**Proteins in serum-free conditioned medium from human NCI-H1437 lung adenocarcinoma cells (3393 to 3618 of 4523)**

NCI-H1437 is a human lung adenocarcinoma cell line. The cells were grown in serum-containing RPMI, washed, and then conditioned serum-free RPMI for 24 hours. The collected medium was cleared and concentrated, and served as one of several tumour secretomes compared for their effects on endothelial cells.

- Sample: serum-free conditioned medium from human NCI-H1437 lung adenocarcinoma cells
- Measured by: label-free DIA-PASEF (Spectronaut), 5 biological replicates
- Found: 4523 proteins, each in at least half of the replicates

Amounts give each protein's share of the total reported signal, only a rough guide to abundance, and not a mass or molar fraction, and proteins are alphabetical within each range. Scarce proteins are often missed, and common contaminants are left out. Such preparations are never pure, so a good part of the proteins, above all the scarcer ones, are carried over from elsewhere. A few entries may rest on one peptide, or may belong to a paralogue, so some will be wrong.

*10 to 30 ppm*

| Symbol | Accession | Protein | Known location |
| --- | --- | --- | --- |
| AACS | Q86V21 | Acetoacetyl-CoA synthetase | cytoplasm and cytosol |
| ACBD5 | Q5T8D3 | Acyl-CoA-binding domain-containing protein 5 | peroxisome |
| ACTR10 | Q9NZ32 | Actin-related protein 10 | cytoplasm and cytoskeleton |
| ACYP2 | P14621 | Acylphosphatase-2 |  |
| ADAMTS12 | P58397 | A disintegrin and metalloproteinase with thrombospondin motifs 12 | secreted and extracellular space |
| AGO1 | Q9UL18 | Protein argonaute-1 | cytoplasm and p-body |
| AKAP8 | O43823 | A-kinase anchor protein 8 | nucleus and nucleolus |
| ANKFY1 | Q9P2R3 | Rabankyrin-5 | cytoplasm and endosome membrane |
| ANKMY2 | Q8IV38 | Ankyrin repeat and MYND domain-containing protein 2 | cell projection and cilium |
| AP3M1 | Q9Y2T2 | AP-3 complex subunit mu-1 | Golgi and cytoplasmic vesicle membrane |
| ARFGAP1 | Q8N6T3 | ADP-ribosylation factor GTPase-activating protein 1 | cytoplasm and Golgi |
| ARHGEF16 | Q5VV41 | Rho guanine nucleotide exchange factor 16 | cytoplasm |
| ARHGEF2 | Q92974 | Rho guanine nucleotide exchange factor 2 | cytoplasm and cytoskeleton |
| ARHGEF7 | Q14155 | Rho guanine nucleotide exchange factor 7 | cell junction and focal adhesion |
| ARMC8 | Q8IUR7 | Armadillo repeat-containing protein 8 | nucleus and cytoplasm |
| ASAP2 | O43150 | Arf-GAP with SH3 domain, ANK repeat and PH domain-containing protein 2 | cytoplasm and Golgi |
| ATL2 | Q8NHH9 | Atlastin-2 | endoplasmic reticulum |
| ATP6V0C | P27449 | V-type proton ATPase 16 kDa proteolipid subunit c | cytoplasmic vesicle and clathrin-coated vesicle membrane |
| AVEN | Q9NQS1 | Cell death regulator Aven | endomembrane system |
| BUD23 | O43709 | 18S rRNA (guanine-N(7))-methyltransferase | nucleus and nucleoplasm |
| C1QTNF6 | Q9BXI9 | Complement C1q tumor necrosis factor-related protein 6 | secreted |
| C9orf78 | Q9NZ63 | Splicing factor C9orf78 | nucleus and chromosome |
| CACTIN | Q8WUQ7 | Splicing factor Cactin | nucleus and cytoplasm |
| CAMSAP3 | Q9P1Y5 | Calmodulin-regulated spectrin-associated protein 3 | cytoplasm and cytoskeleton |
| CCN3 | P48745 | CCN family member 3 | secreted and cytoplasm |
| CDC42BPB | Q9Y5S2 | Serine/threonine-protein kinase MRCK beta | cytoplasm and cell membrane |
| CEBPB | P17676 | CCAAT/enhancer-binding protein beta | nucleus and cytoplasm |
| CENPH | Q9H3R5 | Centromere protein H | nucleus and chromosome |
| CFDP1 | Q9UEE9 | Craniofacial development protein 1 | chromosome and centromere |
| CHAMP1 | Q96JM3 | Chromosome alignment-maintaining phosphoprotein 1 | nucleus and chromosome |
| CHM | P24386 | Rab proteins geranylgeranyltransferase component A 1 | cytoplasm and cytosol |
| CKAP5 | Q14008 | Cytoskeleton-associated protein 5 | cytoplasm and cytoskeleton |
| CLASP1 | Q7Z460 | CLIP-associating protein 1 | cytoplasm and cytoskeleton |
| CLYBL | Q8N0X4 | Citramalyl-CoA lyase, mitochondrial | mitochondrion |
| CPOX | P36551 | Oxygen-dependent coproporphyrinogen-III oxidase, mitochondrial | mitochondrion |
| CREB1 | P16220 | Cyclic AMP-responsive element-binding protein 1 | nucleus |
| CREB3L4 | Q8TEY5 | Cyclic AMP-responsive element-binding protein 3-like protein 4 | endoplasmic reticulum and Golgi |
| CTNNBIP1 | Q9NSA3 | Beta-catenin-interacting protein 1 | cytoplasm and nucleus |
| CTNNBL1 | Q8WYA6 | Beta-catenin-like protein 1 | nucleus and cytoplasm |
| CWF19L1 | Q69YN2 | CWF19-like protein 1 |  |
| CXADR | P78310 | Coxsackievirus and adenovirus receptor | cell membrane and basolateral cell membrane |
| CYB5R2 | Q6BCY4 | NADH-cytochrome b5 reductase 2 |  |
| DDB2 | Q92466 | DNA damage-binding protein 2 | nucleus and chromosome |
| DDX39A | O00148 | ATP-dependent RNA helicase DDX39A | nucleus and cytoplasm |
| DDX41 | Q9UJV9 | Probable ATP-dependent RNA helicase DDX41 | nucleus and cytoplasm |
| DDX47 | Q9H0S4 | Probable ATP-dependent RNA helicase DDX47 | nucleus and nucleolus |
| DENND10P1/DENND10 | Q6NSW5 | Putative DENN domain-containing protein 10 B | late endosome |
| DHX57 | Q6P158 | Putative ATP-dependent RNA helicase DHX57 |  |
| DMAP1 | Q9NPF5 | DNA methyltransferase 1-associated protein 1 | nucleus and cytoplasm |
| DNAJC17 | Q9NVM6 | DnaJ homolog subfamily C member 17 | cytoplasm and nucleus |
| EIF1AD | Q8N9N8 | Probable RNA-binding protein EIF1AD | nucleus |
| EIF2D | P41214 | Eukaryotic translation initiation factor 2D | cytoplasm |
| ELMO3 | Q96BJ8 | Engulfment and cell motility protein 3 | cytoplasm |
| ENO2 | P09104 | Gamma-enolase | cytoplasm and cell membrane |
| ETNK1 | Q9HBU6 | Ethanolamine kinase 1 | cytoplasm |
| EXOC8 | Q8IYI6 | Exocyst complex component 8 | cytoplasm and perinuclear region |
| EXOSC10 | Q01780 | Exosome complex component 10 | cytoplasm and nucleus |
| FAIM | Q9NVQ4 | Fas apoptotic inhibitory molecule 1 | cytoplasm |
| FBXO2 | Q9UK22 | F-box only protein 2 | cytoplasm and microsome membrane |
| FHIP2A | Q5W0V3 | FHF complex subunit HOOK interacting protein 2A |  |
| FHIT | P49789 | Bis(5'-adenosyl)-triphosphatase | cytoplasm and mitochondrion |
| FSTL5 | Q8N475 | Follistatin-related protein 5 | secreted |
| FYB1 | O15117 | FYN-binding protein 1 | cytoplasm and nucleus |
| GATAD2B | Q8WXI9 | Transcriptional repressor p66-beta | nucleus and chromosome |
| GBF1 | Q92538 | Golgi-specific brefeldin A-resistance guanine nucleotide exchange factor 1 | Golgi and endoplasmic reticulum |
| GIGYF2 | Q6Y7W6 | GRB10-interacting GYF protein 2 |  |
| GIT1 | Q9Y2X7 | ARF GTPase-activating protein GIT1 | cytoplasm and synapse |
| GOLGA2 | Q08379 | Golgin subfamily A member 2 | Golgi and endoplasmic reticulum |
| GOLGA5 | Q8TBA6 | Golgin subfamily A member 5 | Golgi |
| GTPBP1 | O00178 | GTP-binding protein 1 | cytoplasm |
| GYS1 | P13807 | Glycogen [starch] synthase, muscle |  |
| HDHD2 | Q9H0R4 | Haloacid dehalogenase-like hydrolase domain-containing protein 2 |  |
| HIGD1A | Q9Y241 | HIG1 domain family member 1A, mitochondrial | mitochondrion |
| HTRA4 | P83105 | Serine protease HTRA4 | secreted |
| IL1RN | P18510 | Interleukin-1 receptor antagonist protein | secreted and cytoplasm |
| IREB2 | P48200 | Iron-responsive element-binding protein 2 | cytoplasm |
| ITGB4 | P16144 | Integrin beta-4 | cell membrane and cell junction |
| KCNAB2 | Q13303 | Voltage-gated potassium channel subunit beta-2 | cytoplasm and membrane |
| KIDINS220 | Q9ULH0 | Kinase D-interacting substrate of 220 kDa | membrane and late endosome |
| KNOP1 | Q1ED39 | Lysine-rich nucleolar protein 1 | nucleus and nucleolus |
| KRR1 | Q13601 | KRR1 small subunit processome component homolog | nucleus and nucleolus |
| LEMD3 | Q9Y2U8 | Inner nuclear membrane protein Man1 | nucleus |
| LOX | P28300 | Protein-lysine 6-oxidase | secreted and extracellular space |
| LRP11 | Q86VZ4 | Low-density lipoprotein receptor-related protein 11 | membrane |
| LRRC40 | Q9H9A6 | Leucine-rich repeat-containing protein 40 |  |
| LUZP1 | Q86V48 | Leucine zipper protein 1 | cytoplasm and cytoskeleton |
| LYAR | Q9NX58 | Cell growth-regulating nucleolar protein | nucleus and nucleolus |
| MARVELD2 | Q8N4S9 | MARVEL domain-containing protein 2 | cell membrane and cell junction |
| MCRIP1 | C9JLW8 | Mapk-regulated corepressor-interacting protein 1 | nucleus and cytoplasm |
| MMP2 | P08253 | 72 kDa type IV collagenase | secreted and extracellular space |
| MON2 | Q7Z3U7 | Protein MON2 homolog | early endosome membrane |
| MRPL49 | Q13405 | Large ribosomal subunit protein mL49 | mitochondrion |
| MSH6 | P52701 | DNA mismatch repair protein Msh6 | nucleus and chromosome |
| MTA1 | Q13330 | Metastasis-associated protein MTA1 | nucleus and cytoplasm |
| MVB12A | Q96EY5 | Multivesicular body subunit 12A | cytoplasm and nucleus |
| MVK | Q03426 | Mevalonate kinase | cytoplasm and peroxisome |
| MYO18A | Q92614 | Unconventional myosin-XVIIIa | Golgi and cytoplasm |
| MYO6 | Q9UM54 | Unconventional myosin-VI | Golgi and nucleus |
| NCAM1 | P13591 | Neural cell adhesion molecule 1 | cell membrane and secreted |
| NCOA5 | Q9HCD5 | Nuclear receptor coactivator 5 | nucleus |
| NDE1 | Q9NXR1 | Nuclear distribution protein nudE homolog 1 | cytoplasm and cytoskeleton |
| NDUFA8 | P51970 | NADH dehydrogenase [ubiquinone] 1 alpha subcomplex subunit 8 | mitochondrion |
| NFXL1 | Q6ZNB6 | NF-X1-type zinc finger protein NFXL1 | membrane |
| NHLRC3 | Q5JS37 | NHL repeat-containing protein 3 | secreted |
| NHP2 | Q9NX24 | H/ACA ribonucleoprotein complex subunit 2 | nucleus and nucleolus |
| NOL6 | Q9H6R4 | Nucleolar protein 6 | nucleus and nucleolus |
| NOSIP | Q9Y314 | Nitric oxide synthase-interacting protein | cytoplasm and nucleus |
| NPM3 | O75607 | Nucleoplasmin-3 | nucleus and nucleolus |
| NPR3 | P17342 | Atrial natriuretic peptide receptor 3 | cell membrane |
| NUP43 | Q8NFH3 | Nucleoporin Nup43 | chromosome and centromere |
| NUP58 | Q9BVL2 | Nucleoporin p58/p45 | nucleus and nuclear pore complex |
| PARD3 | Q8TEW0 | Partitioning defective 3 homolog | cytoplasm and endomembrane system |
| PCDHGC3 | Q9UN70 | Protocadherin gamma-C3 | cell membrane |
| PDS5A | Q29RF7 | Sister chromatid cohesion protein PDS5 homolog A | nucleus |
| PDZD8 | Q8NEN9 | PDZ domain-containing protein 8 | endoplasmic reticulum |
| PFKFB2/PFKFB3 | O60825 | 6-phosphofructo-2-kinase/fructose-2,6-bisphosphatase 2 |  |
| PGLYRP2 | Q96PD5 | N-acetylmuramoyl-L-alanine amidase | secreted and membrane |
| PICALM | Q13492 | Phosphatidylinositol-binding clathrin assembly protein | cell membrane and membrane |
| PIP4K2A | P48426 | Phosphatidylinositol 5-phosphate 4-kinase type-2 alpha | cell membrane and nucleus |
| PLCG1 | P19174 | 1-phosphatidylinositol 4,5-bisphosphate phosphodiesterase gamma-1 | cell projection and lamellipodium |
| PML | P29590 | Protein PML | nucleus and nucleoplasm |
| POLD1 | P28340 | DNA polymerase delta catalytic subunit | nucleus |
| POLR1A | O95602 | DNA-directed RNA polymerase I subunit RPA1 | nucleus and nucleolus |
| POLR1B | Q9H9Y6 | DNA-directed RNA polymerase I subunit RPA2 | nucleus and nucleolus |
| PPFIA1 | Q13136 | Liprin-alpha-1 | cytoplasm and cell cortex |
| PPP1R8 | Q12972 | Nuclear inhibitor of protein phosphatase 1 | nucleus and cytoplasm |
| PPP2R5A | Q15172 | Serine/threonine-protein phosphatase 2A 56 kDa regulatory subunit alpha isoform | cytoplasm and nucleus |
| PRKCI | P41743 | Protein kinase C iota type | cytoplasm and membrane |
| PSMB10 | P40306 | Proteasome subunit beta type-10 | cytoplasm and nucleus |
| PTP4A1 | Q93096 | Protein tyrosine phosphatase type IVA 1 | cell membrane and early endosome |
| PYGO2 | Q9BRQ0 | Pygopus homolog 2 | nucleus |
| RAB3D | O95716 | Ras-related protein Rab-3D | cell membrane |
| RAB4A | P20338 | Ras-related protein Rab-4A | membrane and cytoplasm |
| RAB5B | P61020 | Ras-related protein Rab-5B | cell membrane and early endosome membrane |
| RAMAC | Q9BTL3 | RNA guanine-N7 methyltransferase activating subunit | nucleus |
| RAP1GDS1 | P52306 | Rap1 GTPase-GDP dissociation stimulator 1 | cytoplasm and cytosol |
| RASA1 | P20936 | Ras GTPase-activating protein 1 | cytoplasm |
| RBM22 | Q9NW64 | Pre-mRNA-splicing factor RBM22 | nucleus and cytoplasm |
| RBM39 | Q14498 | RNA-binding protein 39 | nucleus |
| RBM4 | Q9BWF3 | RNA-binding protein 4 | nucleus and nucleolus |
| RHOF | Q9HBH0 | Rho-related GTP-binding protein RhoF | cell membrane and cytoplasm |
| RHOG | P84095 | Rho-related GTP-binding protein RhoG | cell membrane |
| RIF1 | Q5UIP0 | Telomere-associated protein RIF1 | nucleus and chromosome |
| RNASEH2B | Q5TBB1 | Ribonuclease H2 subunit B | nucleus |
| RNF114 | Q9Y508 | E3 ubiquitin-protein ligase RNF114 | cytoplasm and nucleus |
| RNF7 | Q9UBF6 | RING-box protein 2 | cytoplasm and nucleus |
| ROBO1 | Q9Y6N7 | Roundabout homolog 1 | cell membrane and cell projection |
| RPP25 | Q9BUL9 | Ribonuclease P protein subunit p25 | nucleus and nucleolus |
| RPP40 | O75818 | Ribonuclease P protein subunit p40 | nucleus and nucleolus |
| RPS4Y1 | P22090 | Small ribosomal subunit protein eS4, Y isoform 1 |  |
| RRP12 | Q5JTH9 | RRP12-like protein | nucleus and nucleolus |
| RWDD4 | Q6NW29 | RWD domain-containing protein 4 |  |
| S1PR3 | Q99500 | Sphingosine 1-phosphate receptor 3 | cell membrane |
| SARS2 | Q9NP81 | Serine--tRNA ligase, mitochondrial | mitochondrion |
| SCCPDH | Q8NBX0 | Saccharopine dehydrogenase-like oxidoreductase |  |
| SCLY | Q96I15 | Selenocysteine lyase | cytoplasm and cytosol |
| SCYL2 | Q6P3W7 | SCY1-like protein 2 | cytoplasmic vesicle and clathrin-coated vesicle |
| SEH1L | Q96EE3 | Nucleoporin SEH1 | chromosome and centromere |
| SEMA4D | Q92854 | Semaphorin-4D | cell membrane |
| SGTB | Q96EQ0 | Small glutamine-rich tetratricopeptide repeat-containing protein beta |  |
| SH3GLB2 | Q9NR46 | Endophilin-B2 | cytoplasm |
| SHOC2 | Q9UQ13 | Leucine-rich repeat protein SHOC-2 | cytoplasm and nucleus |
| SLC16A2 | P36021 | Monocarboxylate transporter 8 | cell membrane and apical cell membrane |
| SLC29A1 | Q99808 | Equilibrative nucleoside transporter 1 | basolateral cell membrane and apical cell membrane |
| SLC38A1 | Q9H2H9 | Sodium-coupled neutral amino acid symporter 1 | cell membrane |
| SMARCD2 | Q92925 | SWI/SNF-related matrix-associated actin-dependent regulator of chromatin subfamily D member 2 | nucleus |
| SMYD5 | Q6GMV2 | Protein-lysine N-trimethyltransferase SMYD5 | cytoplasm |
| SNRK | Q9NRH2 | SNF-related serine/threonine-protein kinase | nucleus |
| SON | P18583 | Protein SON | nucleus |
| SPATA33 | Q96N06 | Spermatogenesis-associated protein 33 | cytoplasm and cytosol |
| SPECC1L | Q69YQ0 | Cytospin-A | cytoplasm and cytoskeleton |
| SPG21 | Q9NZD8 | Maspardin | cytoplasm and cytosol |
| STX10 | O60499 | Syntaxin-10 | Golgi |
| SUDS3 | Q9H7L9 | Sin3 histone deacetylase corepressor complex component SDS3 | nucleus |
| SUPT6H | Q7KZ85 | Transcription elongation factor SPT6 | nucleus |
| SUPV3L1 | Q8IYB8 | ATP-dependent RNA helicase SUPV3L1, mitochondrial | nucleus and mitochondrion |
| TAF15 | Q92804 | TATA-binding protein-associated factor 2N | nucleus and cytoplasm |
| TBC1D10B | Q4KMP7 | TBC1 domain family member 10B | cytoplasm and cell membrane |
| TBC1D22A | Q8WUA7 | TBC1 domain family member 22A |  |
| TBC1D23 | Q9NUY8 | TBC1 domain family member 23 | Golgi and cytoplasmic vesicle |
| TBC1D4 | O60343 | TBC1 domain family member 4 | cytoplasm |
| TBC1D5 | Q92609 | TBC1 domain family member 5 | endosome membrane and cytoplasmic vesicle |
| TBCC | Q15814 | Tubulin-specific chaperone C | cytoplasm |
| THOC7 | Q6I9Y2 | THO complex subunit 7 | cytoplasm and nucleus |
| TIMELESS | Q9UNS1 | Protein timeless homolog | nucleus and chromosome |
| TLE3 | Q04726 | Transducin-like enhancer protein 3 | nucleus |
| TMEM237 | Q96Q45 | Transmembrane protein 237 | membrane and cell projection |
| TMEM30A | Q9NV96 | Cell cycle control protein 50A | membrane and cell membrane |
| TMX1 | Q9H3N1 | Thioredoxin-related transmembrane protein 1 | endoplasmic reticulum and mitochondrion |
| TNFRSF11A | Q9Y6Q6 | Tumor necrosis factor receptor superfamily member 11A | cell membrane and membrane raft |
| TNPO3 | Q9Y5L0 | Transportin-3 | nucleus and cytoplasm |
| TOMM20 | Q15388 | Mitochondrial import receptor subunit TOM20 homolog | mitochondrion |
| TOMM22 | Q9NS69 | Mitochondrial import receptor subunit TOM22 homolog | mitochondrion |
| TOP2B | Q02880 | DNA topoisomerase 2-beta | nucleus and nucleolus |
| TRAPPC2L | Q9UL33 | Trafficking protein particle complex subunit 2-like protein | cytoplasm and perinuclear region |
| TRMT6 | Q9UJA5 | tRNA (adenine(58)-N(1))-methyltransferase non-catalytic subunit TRM6 | nucleus |
| TSC22D4 | Q9Y3Q8 | TSC22 domain family protein 4 | nucleus and cytoplasm |
| TTC4 | O95801 | Tetratricopeptide repeat protein 4 | nucleus and nucleoplasm |
| TUBG1 | P23258 | Tubulin gamma-1 chain | cytoplasm and cytoskeleton |
| UBE2G1 | P62253 | Ubiquitin-conjugating enzyme E2 G1 |  |
| UBE2L6 | O14933 | Ubiquitin/ISG15-conjugating enzyme E2 L6 |  |
| UBE2O | Q9C0C9 | (E3-independent) E2 ubiquitin-conjugating enzyme | cytoplasm and nucleus |
| UBE3C | Q15386 | Ubiquitin-protein ligase E3C |  |
| UBE4B | O95155 | Ubiquitin conjugation factor E4 B | cytoplasm and nucleus |
| UEVLD | Q8IX04 | Ubiquitin-conjugating enzyme E2 variant 3 |  |
| UGGT2 | Q9NYU1 | UDP-glucose:glycoprotein glucosyltransferase 2 | endoplasmic reticulum |
| UHRF1 | Q96T88 | E3 ubiquitin-protein ligase UHRF1 | nucleus |
| UPF3B | Q9BZI7 | Regulator of nonsense transcripts 3B | nucleus and cytoplasm |
| UPP1 | Q16831 | Uridine phosphorylase 1 |  |
| UQCRC2 | P22695 | Cytochrome b-c1 complex subunit 2, mitochondrial | mitochondrion |
| USP28 | Q96RU2 | Ubiquitin carboxyl-terminal hydrolase 28 | nucleus and nucleoplasm |
| USP8 | P40818 | Ubiquitin carboxyl-terminal hydrolase 8 | cytoplasm and nucleus |
| UTP14C | Q5TAP6 | U3 small nucleolar RNA-associated protein 14 homolog C | nucleus and nucleolus |
| UTRN | P46939 | Utrophin | postsynaptic cell membrane and cytoplasm |
| WDR18 | Q9BV38 | WD repeat-containing protein 18 | nucleus and nucleolus |
| WDR4 | P57081 | tRNA (guanine-N(7)-)-methyltransferase non-catalytic subunit WDR4 | nucleus and chromosome |
| WDR55 | Q9H6Y2 | WD repeat-containing protein 55 | nucleus and nucleolus |
| WDR75 | Q8IWA0 | WD repeat-containing protein 75 | nucleus and nucleolus |
| WFS1 | O76024 | Wolframin | endoplasmic reticulum and cytoplasmic vesicle |
| XIAP | P98170 | E3 ubiquitin-protein ligase XIAP | cytoplasm and nucleus |
| YES1 | P07947 | Tyrosine-protein kinase Yes | cell membrane and cytoplasm |
| ZC3HC1 | Q86WB0 | Zinc finger C3HC-type protein 1 | nucleus |
| ZFAND1 | Q8TCF1 | AN1-type zinc finger protein 1 | cytoplasm and stress granule |
| ZFP91 | Q96JP5 | E3 ubiquitin-protein ligase ZFP91 | nucleus |
| ZFYVE16 | Q7Z3T8 | Zinc finger FYVE domain-containing protein 16 | cytoplasm and early endosome membrane |
| ZW10 | O43264 | Centromere/kinetochore protein zw10 homolog | cytoplasm and endoplasmic reticulum |